## Symplekin (SYMPK), Homo sapiens (entries 1 to 284 of 852)

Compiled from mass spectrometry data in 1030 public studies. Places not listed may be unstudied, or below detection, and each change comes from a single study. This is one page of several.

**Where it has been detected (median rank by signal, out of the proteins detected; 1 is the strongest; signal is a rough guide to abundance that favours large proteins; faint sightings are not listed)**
* OCI-Ly1 cells [rank 260 of 7900 (1 study)]
* D283 Med cells [rank 370 of 9600 (1 study)]
* TEX cells [rank 330 of 6800 (1 study)]
* iPSC-derived neural cells [rank 400 of 8300 (1 study)]
* NCI-H929 cells [rank 430 of 8500 (1 study)]
* Hep3B2.1-7 cells [rank 380 of 6600 (1 study)]
* NALM-6 cells [rank 430 of 8100 (1 study)]
* iPSC-derived neuronal cells [rank 440 of 7600 (1 study)]
* MDA-MB-231-LM2 cells [rank 380 of 5600 (1 study)]
* JJN-3 cells [rank 510 of 8400 (1 study)]
* LM2 cells [rank 470 of 7400 (1 study)]
* SNU-423 cells [rank 470 of 6600 (1 study)]
* testis [rank 470 of 5700 (1 study)]
* RC-K8 cells [rank 580 of 7800 (1 study)]
* cultured breast cell line [rank 540 of 6900 (1 study)]
* cervical squamous cell carcinoma cells [rank 540 of 6300 (1 study)]
* bone marrow plasma cells [rank 530 of 5900 (1 study)]
* NCI-H1568 cells [rank 600 of 7200 (1 study)]
* LS180 cells [rank 770 of 11000 (1 study)]
* T2 cells [rank 510 of 4700 (1 study)]
* skeletal muscle fibers [rank 330 of 1800 (3 studies, 200 to 650)]
* GSC456 glioblastoma stem cells [rank 680 of 7000 (1 study)]
* K029A cells [rank 670 of 6600 (1 study)]
* cancer cell lines [rank 680 of 6900 (2 studies, 320 to 1100)]
* MEL202 R625G-DEG cells [rank 740 of 7900 (1 study)]
* TT cells [rank 760 of 8100 (1 study)]
* femoral artery [rank 520 of 3600 (1 study)]
* embryoid bodies [rank 740 of 7200 (1 study)]
* N/TERT-1 keratinocytes [rank 730 of 6900 (1 study)]
* A549 cells (Homo sapiens with Simian adenovirus Y25 with Severe acute respiratory syndrome coronavirus 2) [rank 720 of 6400 (1 study)]
* SNU-C5 cells (Homo sapiens with Escherichia coli) [rank 870 of 9100 (1 study)]
* naive pluripotent stem cells [rank 620 of 4300 (1 study)]
* COR-L24 cells [rank 880 of 8500 (1 study)]
* fibroblasts (Homo sapiens with Murine respirovirus) [rank 820 of 7300 (1 study)]
* A549 cells (Homo sapiens with Human adenovirus C serotype 5) [rank 730 of 5600 (1 study)]
* KM12L4a cells [rank 730 of 5600 (1 study)]
* giant cell tumor of bone cells [rank 820 of 7000 (1 study)]
* KYSE-270 cells [rank 900 of 8300 (1 study)]
* SU.86.86 cells [rank 880 of 7900 (1 study)]
* Ewing sarcoma xenograft tumors (Homo sapiens with Mus musculus) [rank 740 of 5600 (1 study)]
* SNU-C5 cells [rank 910 of 8000 (1 study)]
* MCF7 and T47D cells [rank 900 of 7400 (1 study)]
* KBM-7 cells [rank 920 of 7500 (1 study)]
* fibroblasts (Homo sapiens with Human betaherpesvirus 5) [rank 880 of 6900 (1 study)]
* GP2d cells [rank 840 of 6200 (1 study)]
* 1BR3-hTERT cells [rank 920 of 7400 (1 study)]
* embryonic stem cells [rank 900 of 7100 (6 studies, 490 to 2500)]
* TIG-3 cells [rank 890 of 6700 (1 study)]
* WaGa cells (Homo sapiens with Merkel cell polyomavirus) [rank 700 of 4200 (1 study)]
* ovarian clear cell carcinoma cells [rank 890 of 6100 (1 study)]
* 1321N1 cells [rank 1200 of 11000 (1 study)]
* lymphoblastoid cells [rank 690 of 3600 (2 studies, 620 to 760)]
* iPS cells [rank 680 of 3400 (5 studies, 590 to 3000)]
* SD-1 cells [rank 890 of 5700 (1 study)]
* HCCLM3 cells [rank 900 of 5800 (1 study)]
* HLE-B3 cells [rank 810 of 4600 (1 study)]
* MDA-MB-468 cells [rank 940 of 6200 (4 studies, 300 to 1200)]
* HaCaT cells (Homo sapiens with Human alphaherpesvirus 1) [rank 910 of 5800 (1 study)]
* U1 cells (Homo sapiens with Human immunodeficiency virus 1) [rank 960 of 6400 (1 study)]
* pleura [rank 900 of 5500 (1 study)]
* PeTa cells [rank 730 of 3700 (1 study)]
* EOL-1 cells [rank 930 of 5900 (1 study)]
* 293T cells (Homo sapiens with Severe acute respiratory syndrome coronavirus 2) [rank 1100 of 7600 (1 study)]
* A549-hACE2 cells [rank 1000 of 6700 (1 study)]
* NCI-H2030 cells [rank 930 of 5600 (2 studies, 620 to 1200)]
* OCI-AML2 cells [rank 900 of 5200 (2 studies, 700 to 1100)]
* iPSC-derived retinal pigment epithelium [rank 1100 of 7600 (1 study)]
* A549-hACE2 cells (Homo sapiens with Severe acute respiratory syndrome coronavirus 2) [rank 1000 of 6700 (1 study)]
* HBLAK cells [rank 620 of 2400 (1 study)]
* ML-2 cells [rank 960 of 5800 (1 study)]
* peripheral blood mononuclear cells [rank 990 of 6100 (4 studies, 510 to 3700)]
* mesangial cells [rank 1100 of 6800 (1 study)]
* cultured cancer cells [rank 1200 of 8300 (1 study)]
* BJ-5ta cells [rank 1000 of 6400 (1 study)]
* Ewing sarcoma cells [rank 1100 of 7300 (1 study)]
* PNT1A cells [rank 940 of 5300 (1 study)]
* acute myeloid leukemia cells [rank 850 of 4300 (1 study)]
* T-ALL cells [rank 1100 of 7500 (1 study)]
* Huh7 cells (Homo sapiens with Severe acute respiratory syndrome coronavirus 2) [rank 1100 of 7600 (1 study)]
* MOLT-4 cells [rank 970 of 5600 (2 studies, 810 to 1100)]
* ERα-CALUX cells [rank 900 of 4700 (1 study)]
* Huh7 cells (Homo sapiens with SARS coronavirus) [rank 1100 of 6500 (1 study)]
* THP-1 macrophages (Homo sapiens with Vaccinia virus) [rank 1100 of 7200 (1 study)]
* MM6 cells [rank 1000 of 5900 (1 study)]
* SIG-M5 cells [rank 1000 of 5800 (1 study)]
* OCI-AML5 cells [rank 1000 of 5900 (1 study)]
* Mono-Mac-6 cells [rank 1000 of 6000 (1 study)]
* HEL92.1.7 cells [rank 1000 of 5800 (1 study)]
* peripheral blood AML blasts [rank 1000 of 5500 (1 study)]
* MKL-1 cells (Homo sapiens with Merkel cell polyomavirus) [rank 850 of 3900 (1 study)]
* bladder cancer cell lines [rank 950 of 4900 (1 study)]
* lymphoma cell lines [rank 1300 of 9100 (1 study)]
* CD34+ hematopoietic stem/progenitor cells [rank 1100 of 7000 (1 study)]
* low-grade serous ovarian cancer cells [rank 800 of 3400 (1 study)]
* osteosarcoma cells [rank 1200 of 7100 (1 study)]
* SET-2 cells [rank 1100 of 5900 (1 study)]
* iPSC-derived cardiac cells [rank 1200 of 6800 (1 study)]
* SW1990 cells [rank 1200 of 7000 (1 study)]
* Kasumi-1 cells [rank 950 of 4500 (3 studies, 670 to 970)]
* KG-1a cells [rank 1100 of 6000 (1 study)]
* hepatic progenitor cells [rank 830 of 3400 (1 study)]
* SUM159PT cells [rank 1100 of 5600 (5 studies, 340 to 2900)]
* A549 cells (Homo sapiens with Influenza B virus) [rank 1000 of 5300 (1 study)]
* hepatocyte-like cells [rank 820 of 3300 (1 study)]
* KG-1 cells [rank 1100 of 6000 (1 study)]
* A549 cells (Homo sapiens with Influenza A virus) [rank 1200 of 7100 (4 studies, 860 to 2500)]
* HL-60 cells [rank 1100 of 5500 (4 studies, 950 to 1300)]
* Merkel cell carcinoma xenograft tumor (Homo sapiens with Mus musculus) [rank 1500 of 11000 (1 study)]
* NCM460 cells [rank 540 of 1300 (1 study)]
* HCT116 cells [rank 1100 of 5400 (31 studies, middle half 1000 to 1500)]
* HFFF2 cells (Homo sapiens with Human betaherpesvirus 5) [rank 1200 of 6800 (1 study)]
* Burkitt lymphoma tumor [rank 1000 of 4900 (1 study)]
* A673 cells [rank 1200 of 5900 (2 studies, 840 to 1500)]
* epithelial cells [rank 810 of 2900 (1 study)]
* SCaBER cells [rank 1100 of 5400 (1 study)]
* LM3 cells [rank 1100 of 5300 (1 study)]
* foreskin fibroblasts [rank 1300 of 7200 (1 study)]
* RS4;11 cells [rank 1200 of 5800 (1 study)]
* peripheral blood leukemia cells [rank 1200 of 5600 (3 studies, 1000 to 1200)]
* HPAC cells [rank 1200 of 6100 (1 study)]
* OCI-AML3 cells [rank 1000 of 4300 (3 studies, 700 to 1600)]
* CD4+ T cells [rank 1400 of 7700 (3 studies, 1100 to 1500)]
* 293T cells [rank 1100 of 5400 (2 studies, 1100 to 1200)]
* U937 cells [rank 1100 of 5400 (6 studies, 720 to 1300)]
* THP-1 cells (Homo sapiens with Semliki Forest virus) [rank 1100 of 4900 (1 study)]
* Expi293F cells [rank 910 of 3400 (1 study)]
* SaOS-2 cells [rank 1300 of 7000 (1 study)]
* SKOV3-IP1 cells [rank 1200 of 6300 (1 study)]
* HFFF-TERT fibroblasts (Homo sapiens with human cytomegalovirus) [rank 1200 of 5800 (1 study)]
* HFFF-TERT fibroblasts (Homo sapiens with Human betaherpesvirus 5) [rank 1300 of 7000 (2 studies, 1100 to 1600)]
* Huh7 cells (Homo sapiens with MERS coronavirus) [rank 1300 of 6900 (1 study)]
* mammary xenograft tumor (Homo sapiens with Mus musculus) [rank 1400 of 8100 (1 study)]
* SK-N-BE(2) cells (Homo sapiens with Human alphaherpesvirus 3) [rank 1200 of 5600 (1 study)]
* LS1034 cells [rank 1400 of 7900 (1 study)]
* HAP1 cells [rank 1300 of 7000 (12 studies, middle half 1000 to 2200)]
* JeKo-1 cells [rank 1200 of 5500 (1 study)]
* RERF-LC-KJ cells [rank 930 of 3300 (1 study)]
* MD55A3 cells [rank 1400 of 7700 (1 study)]
* mesenchymal stem cells [rank 1400 of 6900 (2 studies, 520 to 2200)]
* fibroblasts (Homo sapiens with human cytomegalovirus) [rank 1300 of 6600 (1 study)]
* PL-21 cells [rank 1200 of 5700 (1 study)]
* bone marrow mesenchymal stem cells [rank 1400 of 7100 (1 study)]
* urothelial tumoroids [rank 1000 of 3800 (1 study)]
* UT-7 cells [rank 1300 of 5900 (1 study)]
* HEK293T cells [rank 1200 of 5500 (42 studies, middle half 940 to 1700)]
* lentoid bodies [rank 1600 of 8700 (1 study)]
* gastric cancer cell lines [rank 1500 of 7500 (1 study)]
* MAST109 cells [rank 1600 of 8700 (1 study)]
* kidney tubular epithelial cells [rank 1600 of 9200 (1 study)]
* U2OS cells [rank 1200 of 4800 (20 studies, middle half 1000 to 1700)]
* induced pluripotent stem cells [rank 1500 of 7300 (18 studies, middle half 1000 to 1900)]
* ME-1 cells [rank 1300 of 5800 (1 study)]
* Calu-3 cells (Homo sapiens with Severe acute respiratory syndrome coronavirus 2) [rank 1500 of 7400 (4 studies, 500 to 2200)]
* Mast97 cells [rank 1600 of 8700 (1 study)]
* PLB-985 cells [rank 1300 of 5900 (1 study)]
* 1411H cells [rank 800 of 2100 (1 study)]
* C-28/I2 cells [rank 1100 of 3800 (1 study)]
* SW480 cells [rank 1400 of 6700 (8 studies, middle half 1200 to 2100)]
* BT-549 cells [rank 1500 of 7000 (3 studies, 1200 to 1600)]
* LP-1 cells [rank 1600 of 8100 (1 study)]
* Flp-In T-REx 293 cells [rank 1600 of 8300 (1 study)]
* MIA PaCa-2 cells [rank 1400 of 6100 (9 studies, middle half 960 to 2100)]
* SH-SY5Y cells [rank 1500 of 7100 (15 studies, middle half 1100 to 2300)]
* liver sinusoidal endothelial cells [rank 1500 of 6800 (1 study)]
* KCNR cells [rank 1700 of 8700 (1 study)]
* SK-MEL-28 cells [rank 1500 of 7000 (2 studies, 1400 to 1600)]
* NCI-H660 cells [rank 1800 of 9500 (1 study)]
* HFFF-TERT fibroblasts [rank 1500 of 6900 (2 studies)]
* chronic lymphocytic leukemia cells [rank 1100 of 3800 (3 studies, 810 to 2000)]
* CD8+ CAR-T cells [rank 1500 of 6400 (1 study)]
* urothelial cells (Homo sapiens with BK polyomavirus) [rank 1600 of 7500 (1 study)]
* urothelial cells [rank 1600 of 7500 (1 study)]
* memory T cells [rank 1400 of 5500 (1 study)]
* placenta barrier model [rank 1600 of 7000 (1 study)]
* NB4 cells [rank 1300 of 4900 (2 studies, 950 to 1700)]
* A-498 cells [rank 1600 of 7400 (1 study)]
* iPSC-derived microglia [rank 1500 of 6700 (2 studies, 790 to 2300)]
* HSMM-C3 cells [rank 1200 of 4100 (1 study)]
* synovial membrane [rank 1600 of 7000 (1 study)]
* MOLM-13 cells [rank 1400 of 5800 (3 studies, 930 to 2200)]
* Calu-3 cells [rank 1600 of 7400 (2 studies, 1100 to 2200)]
* peripheral blood leukocytes [rank 1200 of 4100 (1 study)]
* SKM-1 cells [rank 1500 of 6000 (1 study)]
* HFFF-TERT fibroblasts (Homo sapiens with Vaccinia virus) [rank 1600 of 6900 (2 studies)]
* soleus muscle [rank 1500 of 5800 (1 study)]
* medulloblastoma [rank 1700 of 7700 (2 studies, 1300 to 2000)]
* NB1 cells [rank 1800 of 8300 (2 studies, 910 to 2600)]
* HEK293T cells (Homo sapiens with Human immunodeficiency virus 1) [rank 550 of 800 (1 study)]
* WM239A cells [rank 1700 of 7200 (1 study)]
* CuFi-5 cells [rank 1200 of 3700 (1 study)]
* 451Lu cells [rank 1200 of 4000 (1 study)]
* PSN1 cells [rank 1800 of 8900 (1 study)]
* stem cell-derived cerebral organoids [rank 1500 of 5600 (1 study)]
* Huh7 cells [rank 1700 of 7300 (10 studies, middle half 1200 to 2600)]
* HMy2.C1R cells [rank 1700 of 7700 (1 study)]
* KM12SM cells [rank 1600 of 6700 (1 study)]
* RH36 cells [rank 1300 of 4300 (1 study)]
* NCI-H292 cells [rank 1500 of 6000 (1 study)]
* midbrain organoids [rank 1600 of 6300 (1 study)]
* fibroblasts [rank 1700 of 7000 (4 studies, 720 to 3000)]
* HepAD38 cells [rank 1300 of 4400 (1 study)]
* iPSC-derived endothelial cells [rank 1600 of 6700 (1 study)]
* THP-1 cells [rank 1300 of 4400 (17 studies, middle half 1100 to 1800)]
* BT-474 cells [rank 1500 of 5800 (4 studies, 270 to 2200)]
* SF188 cells [rank 1100 of 2800 (1 study)]
* prostate cancer cells [rank 1800 of 8400 (2 studies, 1400 to 2300)]
* CHME3 cells [rank 1200 of 3800 (1 study)]
* OMM2.3 cells [rank 1200 of 3300 (1 study)]
* UM-UC-3 cells [rank 1300 of 4100 (2 studies, 920 to 1700)]
* proximal tubular epithelial cells [rank 1600 of 6400 (1 study)]
* MV4-11 cells [rank 1600 of 6300 (6 studies, 680 to 2000)]
* HEK293T cells (Homo sapiens with Severe acute respiratory syndrome coronavirus 2) [rank 1500 of 5200 (1 study)]
* VCaP cells [rank 1600 of 6300 (2 studies, 920 to 2300)]
* renal proximal tubular epithelial cells (Homo sapiens with BK polyomavirus) [rank 1800 of 7500 (1 study)]
* K562 cells [rank 1600 of 6000 (22 studies, middle half 1000 to 2300)]
* Caco-2 cells (Homo sapiens with Severe acute respiratory syndrome coronavirus 2) [rank 1500 of 5100 (4 studies, 1200 to 1700)]
* NCI-H23 cells [rank 1600 of 6100 (2 studies, 1500 to 1700)]
* T-REx-293 cells [rank 1700 of 7100 (2 studies, 1200 to 2300)]
* Caco-2 cells [rank 1500 of 5200 (5 studies, 1400 to 1700)]
* dermal microvascular endothelial cells [rank 1700 of 6700 (2 studies, 1300 to 2100)]
* CD34+ bone marrow cells [rank 1300 of 4100 (1 study)]
* neural stem cells [rank 1900 of 8400 (2 studies, 1900 to 2000)]
* OECM-1 cells [rank 1700 of 6700 (1 study)]
* kidney tubulointerstitium [rank 1700 of 6800 (1 study)]
* naive T cells [rank 1500 of 5400 (1 study)]
* LGG275 astrocytoma cells [rank 1500 of 5300 (1 study)]
* 22Rv1 cells [rank 1600 of 5600 (6 studies, 1200 to 2900)]
* MO3.13 cells [rank 1000 of 2400 (2 studies, 660 to 1400)]
* renal proximal tubular epithelial cells [rank 1800 of 7500 (1 study)]
* 92-1 cells [rank 1100 of 2900 (1 study)]
* OPM-2 cells [rank 1900 of 8100 (1 study)]
* AML blasts [rank 1600 of 5800 (2 studies, 1200 to 2000)]
* SEM cells [rank 1900 of 8100 (1 study)]
* H9 embryonic stem cells [rank 1400 of 4600 (1 study)]
* BT-20 cells [rank 1600 of 6000 (2 studies, 820 to 2500)]
* NCI-H838 cells [rank 1200 of 3100 (1 study)]
* RKO cells [rank 1600 of 5600 (8 studies, middle half 1200 to 1800)]
* SK-N-BE(2) cells [rank 1700 of 6600 (2 studies, 1100 to 2400)]
* KMS-34 cells [rank 1500 of 4700 (1 study)]
* OVCAR-8 cells [rank 1700 of 6300 (2 studies, 1000 to 2400)]
* AMO-1 cells [rank 1600 of 5300 (1 study)]
* HMC3 cells [rank 1900 of 8100 (2 studies, 1900 to 2000)]
* LNCaP AI cells [rank 1800 of 6700 (1 study)]
* iPSC-derived cardioids [rank 1500 of 4600 (1 study)]
* urothelial tumor cells [rank 1300 of 3700 (1 study)]
* Flp-In 293 cells [rank 1900 of 7700 (1 study)]
* DAOY cells [rank 1700 of 5900 (2 studies, 690 to 2700)]
* MM.1S cells [rank 1700 of 5600 (8 studies, middle half 1300 to 2600)]
* SCC13 cells [rank 1500 of 4400 (1 study)]
* Jurkat cells [rank 1800 of 6200 (17 studies, middle half 1000 to 2100)]
* tumor [rank 1800 of 6200 (1 study)]
* RD cells [rank 2000 of 7700 (2 studies, 1500 to 2400)]
* brain endothelial cells [rank 2100 of 8500 (1 study)]
* Ishikawa cells [rank 1600 of 5400 (2 studies, 1500 to 1800)]
* HEK293 cells [rank 1700 of 6000 (44 studies, middle half 1300 to 2100)]
* KM12 cells [rank 1700 of 5500 (2 studies, 1400 to 1900)]
* HFFF2 cells [rank 1800 of 6700 (1 study)]
* hESC-derived organoids [rank 1900 of 7200 (1 study)]
* regulatory T cells [rank 1300 of 3100 (1 study)]
* CD8+ T cells [rank 1200 of 2600 (1 study)]
* iPSC-derived astrocytes (Homo sapiens with JC polyomavirus) [rank 2000 of 7600 (1 study)]
* hTERT RPE-1 cells [rank 2000 of 7800 (2 studies, 910 to 3100)]
* medulloblastoma tumor [rank 2100 of 8300 (1 study)]
* endothelial colony forming cells [rank 2100 of 8300 (1 study)]
* SeAx cells [rank 1300 of 3500 (1 study)]
* AsPC-1 cells [rank 1700 of 5300 (2 studies, 1200 to 2100)]
* A549 cells [rank 1800 of 6300 (26 studies, middle half 1300 to 2400)]
* HepG2 cells [rank 1900 of 6400 (18 studies, middle half 1500 to 2500)]
* ovarian tumor [rank 2000 of 7300 (3 studies, 1700 to 3300)]
* conventional CD4+ T cells [rank 1300 of 3000 (1 study)]
* MDA-MB-231 cells [rank 1600 of 4900 (30 studies, middle half 1200 to 1900)]
* A375 cells [rank 1800 of 5900 (12 studies, middle half 1500 to 2400)]
* Panc 10.05 cells [rank 1700 of 5500 (1 study)]
* UPMD2 cells [rank 1300 of 3200 (1 study)]
* pancreatic neuroendocrine neoplasm [rank 1900 of 7000 (1 study)]
* neural progenitor cells [rank 2000 of 7300 (3 studies, 2000 to 2100)]
* ARPE-19 cells [rank 1900 of 6600 (2 studies, 1200 to 2600)]
* iPSC-derived cardiomyocytes [rank 1800 of 6100 (6 studies, 1100 to 2500)]
* spleen [rank 1300 of 3200 (1 study)]
* LN-229 cells [rank 1300 of 2900 (1 study)]
* prostate cancer organoids [rank 2000 of 7100 (1 study)]
* neural stem cell spheroids [rank 1200 of 2600 (1 study)]
* aortic endothelial cells [rank 2200 of 8600 (1 study)]
* osteoblasts [rank 2000 of 7100 (1 study)]